7beta-Hydroxycholesterol

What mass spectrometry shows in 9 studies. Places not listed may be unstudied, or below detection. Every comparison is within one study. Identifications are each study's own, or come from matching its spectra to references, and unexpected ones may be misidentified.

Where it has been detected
- blood serum (Homo sapiens); 2 studies
- blood serum (Mus musculus); 2 studies
- blood plasma (Homo sapiens); 1 study
- liver (Homo sapiens); 1 study
- red blood cells (Homo sapiens); 1 study
- brain (Mus musculus); 1 study
- hindbrain (Mus musculus); 1 study
- lung (Mus musculus); 1 study